== Prefoldin subunit 6 (Pfdn6), Rattus norvegicus ==

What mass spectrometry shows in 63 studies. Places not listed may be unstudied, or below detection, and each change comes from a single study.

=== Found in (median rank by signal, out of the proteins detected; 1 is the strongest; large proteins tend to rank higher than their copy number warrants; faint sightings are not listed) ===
  heart primordium: #640 of 7200 (1 study)
  primitive heart tube: #790 of 7100 (1 study)
  PC12 cells: #700 of 3700 (2 studies, 650 to 750)
  cultured neuronal cells: #920 of 6300 (1 study)
  cortical neurons: #780 of 3300 (2 studies, 530 to 1000)
  bone marrow mesenchymal stromal cells: #1300 of 7300 (1 study)
  cardiomyocytes: #990 of 4000 (3 studies, 960 to 3600)
  RCS cells: #950 of 3400 (1 study)
  glomerulus: #1300 of 6200 (1 study)
  thymus: #1000 of 3800 (1 study)
  neurointermediate lobe of pituitary: #1500 of 7400 (2 studies, 1100 to 1800)
  cardiac fibroblasts: #940 of 2800 (1 study)
  kidney: #1500 of 6200 (4 studies, 1300 to 2400)
  lung: #1800 of 7600 (2 studies, 1500 to 2000)
  INS-1E cells: #1700 of 6300 (2 studies, 900 to 2400)
  kidney tubules: #1600 of 5900 (1 study)
  INS-1 cells: #1400 of 4600 (1 study)
  hippocampus: #1500 of 4400 (9 studies, middle half 1200 to 1700)
  brain: #1400 of 3600 (4 studies, 790 to 1600)
  right atrium: #1800 of 5700 (1 study)
  submandibular gland: #1600 of 4700 (1 study)
  visual cortex: #1100 of 1900 (1 study)
  left atrium: #1800 of 5600 (1 study)
  atrial cardiomyocytes: #1600 of 4400 (1 study)
  heart: #1700 of 4500 (6 studies, 630 to 2700)
  spermatocytes: #1700 of 4300 (1 study)
  NR8383 cells: #2000 of 6000 (1 study)
  spermatids: #1700 of 4200 (1 study)
  right ventricle: #1900 of 5300 (1 study)
  astrocytes: #1600 of 3700 (1 study)
  Sertoli cells: #1700 of 4400 (1 study)
  testis: #1700 of 4400 (2 studies, 1400 to 2100)
  left ventricle: #1900 of 5400 (1 study)
  oligodendrocyte precursor cells: #1600 of 3400 (1 study)
  cerebellar white matter: #1900 of 4900 (1 study)
  trigeminal ganglion: #1900 of 4800 (1 study)
  cerebellum molecular layer: #2000 of 5100 (1 study)
  liver: #1700 of 3700 (6 studies, 1400 to 2300)
  frontal cortex: #2100 of 5800 (2 studies, 1800 to 2500)
  neocortex: #1600 of 3300 (1 study)
  heart left ventricle: #1700 of 3400 (3 studies, 1200 to 2100)
  ovary: #1500 of 2400 (1 study)
  skeletal muscle: #1800 of 3400 (1 study)
  medial prefrontal cortex: #2100 of 4500 (1 study)
  nucleus accumbens: #3100 of 5900 (2 studies, 2800 to 3500)
  spinal cord: #3300 of 6700 (2 studies, 2100 to 4500)
  prostate: #2700 of 3900 (1 study)

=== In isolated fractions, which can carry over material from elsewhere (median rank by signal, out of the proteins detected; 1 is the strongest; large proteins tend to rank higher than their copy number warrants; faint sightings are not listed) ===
  INS-1E cells, cytoplasm: #1100 of 6800 (1 study)

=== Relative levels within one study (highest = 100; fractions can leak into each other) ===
  fractions of INS-1E cells: cytoplasm 100, whole 28, membranes 5, nucleus 4

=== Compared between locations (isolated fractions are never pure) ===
  cytoplasm vs total lysate, in Rattus norvegicus INS-1E cells: 2.4x higher (n=3)
  membrane fraction vs total lysate, in Rattus norvegicus INS-1E cells: 7.2x lower (n=3)
  nucleus vs total lysate, in Rattus norvegicus INS-1E cells: 7.5x lower (n=3)